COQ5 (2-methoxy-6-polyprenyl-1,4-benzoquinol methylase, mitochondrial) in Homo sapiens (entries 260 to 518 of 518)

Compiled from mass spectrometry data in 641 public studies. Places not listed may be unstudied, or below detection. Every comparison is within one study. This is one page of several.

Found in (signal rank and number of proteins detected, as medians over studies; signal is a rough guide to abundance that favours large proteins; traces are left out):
* osteosarcoma cells: rank 3700 of 7100 (1 study)
* cortical organoids: rank 3500 of 6100 (1 study)
* MFM223 and MDA-MB-231 cells: rank 3700 of 6900 (1 study)
* SK-N-BE(2) cells: rank 3600 of 6600 (2 studies, 2500 to 4800)
* HAP1 cells: rank 3800 of 7100 (6 studies, 1600 to 4300)
* lung: rank 4200 of 8800 (3 studies, 3800 to 4400)
* NCI-H929 cells: rank 4200 of 8500 (1 study)
* exocrine pancreas parenchyma: rank 3500 of 5900 (1 study)
* anterior lens capsule: rank 3300 of 5500 (1 study)
* metastatic pancreatic ductal adenocarcinoma tumor: rank 3800 of 7000 (1 study)
* N/TERT-1 keratinocytes: rank 3700 of 6900 (1 study)
* testis: rank 3400 of 5700 (1 study)
* NB4 cells: rank 3500 of 6000 (1 study)
* iPSC-derived neurons: rank 3900 of 7500 (4 studies, 2600 to 4100)
* OECM-1 cells: rank 3700 of 6700 (1 study)
* KG-1 cells: rank 3500 of 6000 (1 study)
* KM12L4a cells: rank 3400 of 5600 (1 study)
* EBC-1 cells: rank 3800 of 7100 (1 study)
* glioma stem cells: rank 4200 of 8500 (2 studies, 3700 to 4700)
* HEL92.1.7 cells: rank 3500 of 5800 (1 study)
* iPSC-derived neuronal cells: rank 4000 of 7600 (1 study)
* LGG275 astrocytoma cells: rank 3300 of 5300 (1 study)
* VL-17A cells: rank 3600 of 6100 (1 study)
* H441 cells: rank 4000 of 7700 (2 studies, 3100 to 5000)
* WM239A cells: rank 3900 of 7100 (1 study)
* CD4+CCR6+ T cells: rank 3300 of 5000 (1 study)
* UT-7 cells: rank 3500 of 5900 (1 study)
* dentate gyrus: rank 3200 of 4900 (1 study)
* A549-ACE2 cells: rank 3500 of 5700 (2 studies)
* U-937 cells: rank 3700 of 6400 (3 studies, 3700 to 3900)
* low-grade serous ovarian carcinoma cell lines: rank 3400 of 5500 (1 study)
* lymphoma cell lines: rank 4400 of 9100 (1 study)
* HT-29 cells: rank 4000 of 7500 (5 studies, 2200 to 4800)
* induced neurons: rank 4100 of 7600 (3 studies, 2700 to 4200)
* BT-20 cells: rank 4200 of 8100 (1 study)
* high-grade glioma: rank 3200 of 4600 (1 study)
* microglia: rank 4000 of 7200 (1 study)
* A549 cells (Homo sapiens with Human adenovirus C serotype 5): rank 3500 of 5600 (1 study)
* cerebral cortex: rank 3500 of 5600 (3 studies, 3100 to 3500)
* SUM159PT cells: rank 3700 of 6400 (2 studies, 3600 to 3900)
* mesenchymal stem cells: rank 3900 of 6800 (1 study)
* pancreatic neuroendocrine neoplasm: rank 3900 of 7000 (1 study)
* Ewing sarcoma xenograft tumors (Homo sapiens with Mus musculus): rank 3500 of 5600 (1 study)
* RKO cells: rank 4000 of 7300 (3 studies, 3700 to 4600)
* stem cell-derived islets: rank 3200 of 4700 (1 study)
* SNU-C5 cells (Homo sapiens with Escherichia coli): rank 4500 of 9100 (1 study)
* perirhinal cortex: rank 3300 of 4900 (1 study)
* SW620 cells: rank 3900 of 6800 (3 studies, 3300 to 4300)
* DLD-1 cells: rank 4500 of 8900 (3 studies, 2800 to 5700)
* A549-ACE2 cells (Homo sapiens with Severe acute respiratory syndrome coronavirus 2): rank 3600 of 5700 (3 studies, 3400 to 3900)
* PL-21 cells: rank 3600 of 5700 (1 study)
* H460 cells: rank 3900 of 6500 (1 study)
* MM.1S cells: rank 4000 of 6900 (4 studies, 2300 to 4600)
* SEM cells: rank 4300 of 8100 (1 study)
* H1299 cells: rank 4200 of 7500 (2 studies, 3600 to 4800)
* giant cell tumor of bone cells: rank 4100 of 7000 (1 study)
* synovial membrane: rank 4000 of 7000 (1 study)
* SNU-C5 cells: rank 4300 of 8000 (1 study)
* cerebral organoids: rank 4000 of 6800 (3 studies, 1900 to 4500)
* THP-1 cells (Homo sapiens with Semliki Forest virus): rank 3400 of 4900 (1 study)
* MM6 cells: rank 3800 of 5900 (1 study)
* CA1 region of hippocampus: rank 3600 of 5300 (1 study)
* breast: rank 4200 of 7300 (1 study)
* OVCAR-8 cells: rank 3900 of 6300 (2 studies, 3900 to 4000)
* prostate cancer cells: rank 4900 of 9600 (1 study)
* JJN-3 cells: rank 4600 of 8400 (1 study)
* HCT116 cells: rank 4200 of 7100 (12 studies, middle half 4000 to 4700)
* GP2d cells: rank 4100 of 6700 (1 study)
* LP-1 cells: rank 4600 of 8100 (1 study)
* trophectoderm-like cells: rank 4700 of 8600 (1 study)
* Jurkat cells: rank 4400 of 7500 (7 studies, 3700 to 5800)
* Mono-Mac-6 cells: rank 3900 of 6000 (1 study)
* U1 cells (Homo sapiens with Human immunodeficiency virus 1): rank 4100 of 6400 (1 study)
* MDA-MB-231 cells: rank 4700 of 8500 (4 studies, 3800 to 6200)
* fibroblasts: rank 4500 of 7600 (1 study)
* melanoma: rank 4400 of 7300 (1 study)
* hippocampal graft (Homo sapiens with Mus musculus): rank 4500 of 7600 (1 study)
* vertebra: rank 3900 of 5700 (1 study)
* A375R cells: rank 3900 of 5600 (1 study)
* medulloblastoma tumor: rank 4700 of 8300 (1 study)
* K562 cells: rank 4500 of 7700 (9 studies, middle half 4200 to 4700)
* bone marrow mesenchymal stem cells: rank 4400 of 7100 (1 study)
* Huh7 cells: rank 4500 of 7600 (7 studies, 2900 to 5500)
* NALM-6 cells: rank 4700 of 8100 (1 study)
* Flp-In 293 cells: rank 4600 of 7700 (1 study)
* THP-1 macrophages (Homo sapiens with Vaccinia virus): rank 4400 of 7200 (1 study)
* Ewing sarcoma cells: rank 4500 of 7300 (1 study)
* A549-ACE2 cells (Homo sapiens with Severe acute respiratory syndrome-related coronavirus): rank 4000 of 5700 (1 study)
* PANC-1 cells: rank 4500 of 7200 (4 studies, 4000 to 5000)
* HPAC cells: rank 4100 of 6100 (1 study)
* MEL202 R625G-DEG cells: rank 4700 of 7900 (1 study)
* NCI-H292 cells: rank 4100 of 6000 (1 study)
* NCI-H2030 cells: rank 4800 of 7900 (1 study)
* skin organoid epidermis: rank 4500 of 7100 (1 study)
* telencephalic organoids: rank 4100 of 5900 (1 study)
* osteoblasts: rank 4500 of 7100 (1 study)
* lung tumor: rank 4500 of 6800 (2 studies, 4400 to 4500)
* OCI-Ly1 cells: rank 4800 of 7900 (1 study)
* A673 cells: rank 4300 of 6300 (1 study)
* neural stem cells: rank 5000 of 8400 (2 studies, 3800 to 6100)
* OV81.2 cells: rank 4600 of 7200 (1 study)
* RC-K8 cells: rank 4800 of 7800 (1 study)
* SNU-423 cells: rank 4500 of 6600 (1 study)
* SK-MEL-2 cells: rank 4500 of 6600 (1 study)
* hESC-derived organoids: rank 4700 of 7200 (1 study)
* skin fibroblasts: rank 4800 of 7300 (2 studies, 3600 to 5900)
* MAST109 cells: rank 5200 of 8700 (1 study)
* iPSC-derived midbrain progenitor cells: rank 4600 of 6700 (1 study)
* Hep3B2.1-7 cells: rank 4600 of 6600 (1 study)
* KCNR cells: rank 5300 of 8700 (1 study)
* fibroblasts (Homo sapiens with Human betaherpesvirus 5): rank 4800 of 6900 (1 study)
* LS1034 cells: rank 5100 of 7900 (1 study)
* NCI-H1975 cells: rank 5200 of 7900 (1 study)
* SK-MEL-147 cells: rank 5200 of 8000 (1 study)
* KBM-7 cells: rank 5100 of 7500 (1 study)
* head and neck squamous cell carcinoma tumor: rank 5600 of 9200 (1 study)
* ARPE-19 cells: rank 5300 of 8300 (1 study)
* Mast97 cells: rank 5500 of 8700 (1 study)
* NCI-H1568 cells: rank 5000 of 7200 (1 study)
* HUVEC: rank 5200 of 7700 (2 studies, 4200 to 6200)
* lentoid bodies: rank 5600 of 8700 (1 study)
* BLM cells: rank 5300 of 7700 (1 study)
* HT-1080 cells: rank 5700 of 8500 (2 studies)
* OPM-2 cells: rank 5600 of 8100 (1 study)
* kidney tubular epithelial cells: rank 6100 of 9200 (1 study)

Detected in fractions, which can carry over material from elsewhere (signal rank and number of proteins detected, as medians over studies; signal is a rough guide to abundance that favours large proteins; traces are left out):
* skeletal muscle, mitochondria-enriched fraction: rank 260 of 1100 (1 study)
* HEK293 cells, polysome fractions 9-10: rank 540 of 2900 (1 study)
* U2OS cells, mitochondria: rank 510 of 2100 (1 study)
* K562 cells, mitochondria: rank 640 of 3100 (1 study)
* HEK293T cells, mitochondria: rank 680 of 2800 (2 studies, 530 to 820)
* liver, low-speed pellet: rank 780 of 3600 (1 study)
* SH-SY5Y cells, mitochondria: rank 720 of 3000 (1 study)
* induced pluripotent stem cells, mitochondria-enriched membranes: rank 890 of 3300 (1 study)
* HEK293 cells, mitochondria: rank 1600 of 6900 (3 studies, 550 to 1900)

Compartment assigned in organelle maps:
* mitochondrion: U2OS cells, Flp-In 293 cells, MRC-5 cells, liver, HEK293 cells, SGBS adipocytes, iNeurons, A549 cells

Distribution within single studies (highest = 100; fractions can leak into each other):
* bone cancer cell lines 100, endometrium cancer cell lines 80, large intestine cancer cell lines 77, prostate cancer cell lines 75, down to thyroid cancer cells 34
* MDA-MB-453 cells 100, HCC2157 cells 76, SUM185PE cells 59, HCC1599 cells 57, down to MDA-MB-231 cells 41
* hepatocytes 100, Kupffer cells 9, liver sinusoidal endothelial cells 1, hepatic stellate cells 1
* ME-1 cells 100, OCI-AML3 cells 54, MM1 cells 52, HL-60 cells 48, down to Mono-Mac-6 cells 15
* SK-MEL-1 cells 100, A375 cells 78, SK-MEL-3 cells 60, SH-4 cells 52, down to G-361 cells 30
* Kasumi-10 cells 100, HAL-01 cells 56, COG-LL-355h cells 55, COG-LL-402h cells 55, down to MOLT-3 cells 23
* SU.86.86 cells 100, TT cells 87, KYSE-270 cells 71, COR-L24 cells 48
* induced pluripotent stem cells 100, HUVEC 25, iPSC-derived endothelial cells 21
* SK-N-AS cells 100, CAL-33 cells 100, HEK293T cells 98, Jurkat cells 40
* HepG2 cells 100, HuH-6 cells 59, PLC/PRF/5 cells 52, HuH-1 cells 43, down to PH5CH hepatocytes 6
* MCF7 cells 100, A431 cells 72, LPS141 cells 67, SK-MEL-2 cells 55, down to BLM cells 26
* MIA PaCa-2 cells 100, HPAC cells 56, PANC-1 cells 55, AsPC-1 cells 37, down to SW1990 cells 11
* A549 cells 100, HepG2 cells 62, LNCaP cells 56, U2OS cells 47, down to HEK293 cells 15
* HepG2 cells 100, Huh-6 cells 59, PLC/PRF/5 cells 52, HuH-1 cells 44, down to PH5CM-LTb1 cells 6
* NOMO-1 cells 100, K562 cells 47, MOLM-16 cells 43
* fractions of MDA-MB-231 cells: motile vesicles 100, large extracellular vesicles 72, blebbisomes 50, small extracellular vesicles 7

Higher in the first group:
* human A549-ACE2 cells; DZNep vs vehicle, mock-infected: 1.5× (n=4)
* human A549-ACE2 cells; tubercidin vs DMSO, SARS-CoV infected: 1.7× (n=4)
* human bone marrow-derived mesenchymal stromal cells expanded in culture; adipogenic differentiation (14 days) vs undifferentiated: 2.9× (n=5)
* cultured human cells (FamC set); Torin vs DMSO: 1.3× (n=4)
* human neocortex-derived neuroepithelial stem cell cultures; 120 days of differentiation vs undifferentiated stem cells: 6× (n=2)
* laser-microdissected epithelial cells from human fallopian tube lesions and high-grade serous carcinoma; STIL vs FOXJ1-negative epithelium: 1.6× (n=8)
* human HCT116 colorectal carcinoma cells; Melissa officinalis extract (375 µg/ml, 48 h) vs vehicle control: 1.4× (n=3)
* human HMC3 microglial cells; Torin2 (24 h) vs DMSO: 3.3× (n=3)
* human HT-1080 fibrosarcoma cells; RSL3 vs vehicle (DMSO): 1.5× (n=3)
* human HT29 colorectal cancer cells; PHD2 and GSTP1 double knockout vs control: 1.9× (n=3)
* proliferative early-passage human IMR90 lung fibroblasts; Inflachromene (5 days) vs untreated: 1.8× (n=3)
* H9 human embryonic stem cells differentiating into induced neurons by NGN2 induction; day 4 vs day 0 of neuronal differentiation: 1.6× (n=2)
* H9 human embryonic stem cells differentiating into induced neurons by NGN2 induction; day 6 vs day 0 of neuronal differentiation: 1.5× (n=2)
* H9 human embryonic stem cells differentiating into induced neurons by NGN2 induction; day 8 vs day 0 of neuronal differentiation: 1.8× (n=2)
* H9 human embryonic stem cells differentiating into induced neurons by NGN2 induction; day 10 vs day 0 of neuronal differentiation: 1.8× (n=2); this study has 2 more such comparisons
* human induced pluripotent stem cells 201B7 vs human dermal fibroblasts HDF1388 in culture; iPSC 201B7 vs parental dermal fibroblasts: 2.1× (n=3)
* human iPSC-derived cardiomyocytes; day 60 vs day 5 of maturation, wild type: 3.8× (n=3)
* human iPSC-derived cardiomyocytes; day 60 vs day 5 of maturation, cTnC D65A mutant: 1.7× (n=3)
* human jejunal enteroids derived from adult stem cells; apical-out suspension culture vs Matrigel culture, both in differentiation medium for 6 days: 1.9× (n=4)
* human K562 cells with SNORD98 gene inactivated; PMA vs untreated, in SNORD98-inactivated cells: quantified only in SNORD98 KO PMA (n=4)
* human K562 cells with SNORD91A gene inactivated; PMA vs untreated, in SNORD91A-inactivated cells: quantified only in SNORD91A KO PMA (n=4)
* human K562 chronic myeloid leukemia cells and their imatinib-resistant derivative ImR; imatinib-resistant ImR vs parental K562, both drug-free: 1.6× (n=4)
* immortalized human KM155C25 skeletal muscle satellite cells; differentiation day 2 (48 h) vs proliferating myoblasts (day -1): 1.5× (n=3)
* immortalized human KM155C25 skeletal muscle satellite cells; differentiation day 3 (72 h) vs proliferating myoblasts (day -1): 1.6× (n=3)
* immortalized human KM155C25 skeletal muscle satellite cells; differentiation day 4 (96 h) vs proliferating myoblasts (day -1): 1.7× (n=3)
* fresh-frozen tumour tissue from patients with liver or bile duct cancers; hepatocellular carcinoma vs intrahepatic cholangiocarcinoma on normal liver: 2.4× (n=6)
* human MCF-7 breast cancer cells FACS-sorted from 3D spheroids; co-culture with neural progenitor cells vs spheroids alone: 1.4× (n=4)
* human MCF-7 breast cancer cells; Melbourne Medium vs conventional DMEM, both in 2D culture: 1.6× (n=4)
* human MDA-MB-231 triple-negative breast cancer cells; radioresistant vs parental (radiosensitive): 2.6× (n=3)
* human MHH-ES-1 Ewing sarcoma cells with doxycycline-inducible EWSR1-FLI1 shRNA; doxycycline-induced EWSR1-FLI1 knockdown vs untreated: 1.5× (n=3)
* human MM1.S multiple myeloma cells; dexamethasone vs solvent control: 1.6× (n=4)
* human MM1.S multiple myeloma cells; dexamethasone plus spironolactone 10 µM vs solvent control: 2× (n=4)
* human MM.1S multiple myeloma cells; E14 (1 µM, 18 h) vs DMSO: 1.8× (n=4)
* primary human myotubes differentiated in culture from skeletal muscle myoblasts in serum-free medium; IGF1 supplementation vs none, day 7 of differentiation: 1.6× (n=4)
* primary human myotubes differentiated in culture from skeletal muscle myoblasts in serum-free medium; IGF1 supplementation vs none, day 8 of differentiation: 1.7× (n=4)
* primary human myotubes differentiated in culture from skeletal muscle myoblasts in serum-free medium; IGF1 supplementation vs none, day 9 of differentiation: 1.8× (n=4)
* primary human myotubes differentiated in culture from skeletal muscle myoblasts in serum-free medium; IGF1 supplementation vs none, day 10 of differentiation: 1.9× (n=4)
* primary human myotubes differentiated in culture from skeletal muscle myoblasts in serum-free medium; day 10 vs day 1 of differentiation, with IGF1: 3.3× (n=4)
* human NB1 neuroblastoma cells; ALKAL2 with lorlatinib vs ALKAL2 alone, 24 h: 1.7× (n=2)
* human OCI-Ly7 diffuse large B cell lymphoma cells; EZH2 inhibitor vs DMSO: 1.5× (n=4)
* pancreatic cells differentiated in vitro from human embryonic stem cell line HUES8; day 59 duct-like organoids vs day 13 pancreatic progenitors: 2.4× (n=3)
* patient-derived SU-DIPGXIII diffuse midline glioma cells; FB23-2 (8 µM, 24 h) vs DMSO: quantified only in FB23-2 (n=3)
* human SW1222 colorectal cancer cells; hypoxia vs normoxia, both at pH 6.4: 1.6× (n=3)
* human SW1222 colorectal cancer cells; acidic pH 6.4 vs pH 7.4, both in hypoxia: 1.6× (n=3)
* PMA-differentiated human THP-1 macrophages; MVA infection (12 h) vs mock-infected (12 h): 1.7× (n=2)
* PMA-differentiated human THP-1 macrophages; MVA infection with cytosine arabinoside (12 h) vs mock-infected (12 h): 1.7× (n=2)
* chromatin fraction of human U2OS cells; H2O2 (60 min) vs untreated: 2.9× (n=4)
* human UM-Chor1 chordoma cells expressing Cas9; TBXT-inhibiting DARPin D4 vs control DARPin E3_5, both with non-targeting sgRNA: 2.1× (n=3)
* human UM-Chor1 chordoma cells expressing Cas9; TBXT-inhibiting DARPin D4 vs control DARPin E3_5, both with IGFBP3 knockout: 2.2× (n=3)

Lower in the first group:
* differentiated polarized monolayers of human ARPE-19 cells; LPS (24 h) vs untreated: 1.6× (n=3)
* primary B cells isolated from human peripheral blood and cultured; EBV infection (4 days) vs uninfected: 1.4× (n=3)
* primary B cells isolated from human peripheral blood and cultured; EBV infection (7 days) vs uninfected: 1.6× (n=3)
* surgically resected breast tissue from patients with triple-negative breast cancer; triple-negative breast tumor vs matched adjacent non-tumor tissue: 1.7× (n=9)
* primary normal human bronchial epithelial cells (NHBE) grown in culture; SARS-CoV infection vs mock, both vehicle-treated: quantified only in mock vehicle (n=6)
* human BxPC-3 pancreatic ductal adenocarcinoma cells; RS-35d (20 µM, 24 h) vs DMSO vehicle: quantified only in Control (n=3)
* embryoid bodies differentiated from human hi12 iPSCs vs human hi12 induced pluripotent stem cells; embryoid bodies vs iPSCs: 1.4× (n=3)
* human HCC827 lung adenocarcinoma cells; gefitinib-resistant HCC827/GR vs parental HCC827: 1.5× (n=3)
* human HCT116 colon cancer cells; 40 µM berberine vs DMSO control: quantified only in control (n=3, technical repeats)
* left ventricular heart tissue of humans; Barth syndrome vs non-failing donors: 1.8× (n=13)
* human HEK293 cells; COX6B1 knockout vs wild type: 3.3× (n=3)
* human HEK293 cells; ATP5F1B knockout vs wild type: 2.5× (n=3)
* human HEK293 cells; SDHA knockout vs control: 1.8× (n=3)
* human HEK293T cells; ATP5PD knockout vs wild type: 1.7× (n=3)
* CD34-positive hematopoietic stem cells from mobilized peripheral blood of healthy donors, expanded in vitro; 14 days on 3D PDMS scaffolds vs day 0: 1.9× (n=4)
* human HT-29 colorectal adenocarcinoma cells; 25 µM mitragynine (24 h) vs DMSO vehicle: 1.6× (n=5)
* human HT-29 colorectal adenocarcinoma cells; 50 µM mitragynine (24 h) vs DMSO vehicle: 1.6× (n=5)
* intestinal biopsies (ileum or colon) from newly diagnosed, treatment-naive patients and healthy controls; Crohn's disease vs healthy control: 2.1× (n=67)
* human iPSC-derived endothelial cells vs human induced pluripotent stem cells; iPSC-derived endothelial cells (day 21) vs undifferentiated iPSCs: 4.6× (n=3)
* human induced pluripotent stem cells differentiated into keratinocytes in culture; passage 0 vs day 17 of differentiation: 1.8× (n=5)
* human Ff-I01 iPSCs differentiated into hepatocyte-like cells in 2D culture; day 4 of differentiation vs day 0 iPSCs: 2.2× (n=2)
* human Ff-I01 iPSCs differentiated into hepatocyte-like cells in 2D culture; day 7 of differentiation vs day 0 iPSCs: 1.6× (n=3)
* human Ff-I01 iPSCs differentiated into hepatocyte-like cells in 2D culture; day 9 of differentiation vs day 0 iPSCs: 1.5× (n=3)
* human K029A melanoma cells; pitavastatin (24 h) vs DMSO, in BRAF-inhibitor resistant cells: 1.7× (n=3)
* human K029A melanoma cells; chronic BRAF-inhibitor resistant vs parental, both DMSO-treated: 1.3× (n=3)
* chronically BRAF-inhibitor adapted human K029A melanoma cells; pitavastatin (24 h) vs DMSO, in LacZ-expressing cells: 1.4× (n=3)
* liver tissue from patients with hepatocellular carcinoma; hepatocellular carcinoma tumor vs adjacent non-tumor tissue: 1.9× (n=124)
* RIPA-insoluble protein fraction of human liver tissue; severe alcohol-related hepatitis vs healthy liver: 1.6× (n=11)
* human LNCaP prostate cancer cells vs human RWPE-1 benign prostate epithelial cells; LNCaP prostate cancer cells vs benign RWPE-1 cells, both in MEM: 2.7× (n=3)
* human MCF10A cells; TGF-β1 (10 days) vs untreated: 1.5× (n=2)
* human MCF-7 breast cancer cells; FGF2 (24 h) vs control: 2× (n=3)
* human MCF-7 breast cancer cells; FGF4 (24 h) vs control: 1.6× (n=3)
* human PC3 prostate cancer cells vs human RWPE-1 benign prostate epithelial cells; PC3 prostate cancer cells vs benign RWPE-1 cells, both in MEM: 2.6× (n=3)
* human RPE1 cells arrested in G1 with palbociclib; palbociclib alone (enlarged) vs palbociclib plus Torin1 for 6 days: 2.2× (n=3)
* human SK-MEL-2 melanoma cells; CDS2 knockout vs control sgRNA: 1.6× (n=4)
* human SKOV3-IP1 ovarian cancer cells; 500 nM decitabine vs untreated: 2.4× (n=3)
* undifferentiated human THP-1 monocytic cells; 20 nm ammonium gold nanoparticles (15 µg/mL, 24 h) vs untreated: 3.3× (n=3)

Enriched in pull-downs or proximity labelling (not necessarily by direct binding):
* streptavidin pull-downs of mitochondrial fractions from human cultured cells expressing TurboID (BF) fusions; NDUFA9 pull-down vs mitochondrial-targeted control, empty vector, DMSO: 3.1× (n=3)
* anti-FLAG pull-downs from human HaCaT keratinocytes expressing FLAG-tagged dengue virus envelope protein; wild-type envelope pull-down vs control pull-down: 3.4× (n=3)
* anti-FLAG pull-downs from human HaCaT keratinocytes expressing FLAG-tagged dengue virus envelope protein; E273T envelope pull-down vs control pull-down: 5.4× (n=3)
* streptavidin pull-downs of biotin-labelled proteins from human HEK293 cells expressing mitochondrial matrix-targeted APEX2; MTS-APEX2 labelling pull-down vs negative control: quantified only in MTS-APEX2 (n=3)
* antibody-guided proximity-labeling pull-downs from human HEK293T cells; anti-SSBP1 antibody vs control IgG: 14× (n=3)
* anti-FLAG pull-downs from human HEK293T cells co-expressing PLD3 and FICD; PLD3-FLAG pull-down vs untagged PLD3 control: quantified only in PLD3-FLAG bait (n=3)
* anti-FLAG pull-downs from mitochondria of human HEK293T cells; TOMM22-FLAG pull-down vs empty vector pull-down: 2.1× (n=4)
* anti-FLAG pull-downs from human Huh7 cells expressing FLAG-tagged dengue virus envelope protein; wild-type envelope pull-down vs control pull-down: 11× (n=3)
* anti-FLAG pull-downs from human Huh7 cells expressing FLAG-tagged dengue virus envelope protein; E273T envelope pull-down vs control pull-down: 12× (n=3)

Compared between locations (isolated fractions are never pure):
* Homo sapiens; primary adipocytes vs stromal vascular fraction: 1.7× higher (n=7)
* extracellular vesicles isolated by density gradient from postmortem brain tissue of individuals with Alzheimer's disease; density fraction 7 (mitochondria-enriched EVs) vs fraction 4 (endo-lysosomal-enriched EVs): 2.3× higher (n=8)
* Homo sapiens CD4+ T cells; membrane/organelle fraction vs cytosol, resting cells: 4.3× higher (n=3)
* cortical brain tissue of healthy adult humans; isolated cerebral vessels vs bulk cortical tissue: 2.6× higher (n=4)
* Homo sapiens; foreskin fibroblasts vs HS980 embryonic stem cells: 1.4× lower (n=3)
* Homo sapiens; hepatic stellate cells vs hepatocytes: 74× lower (n=3)
* Homo sapiens; HepG2 cells vs PH5CH hepatocytes: 12× higher (n=3)
* Homo sapiens; HLE cells vs PH5CH hepatocytes: 4.9× higher (n=3)
* Homo sapiens; HUVECs vs iPSCs: 3.4× lower (n=3)
* Homo sapiens; liver sinusoidal endothelial cells vs hepatocytes: 82× lower (n=3)
* extracellular vesicles from human MDA-MB-231 breast cancer cells; MoVes vs small EVs: 14× higher (n=3)

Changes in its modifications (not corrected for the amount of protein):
* Y283 phosphotyrosine (Q5HYK3): washed blood platelets from healthy adult volunteers; CRP-XL (10 µg/ml, 5 min) vs resting: 2.1× lower (n=5)
* Y69 tyrosine phosphorylation (Q5HYK3): human TMD8 B-cell lymphoma cells; CSK inhibitor (15 min) vs DMSO: 1.7× higher (n=3)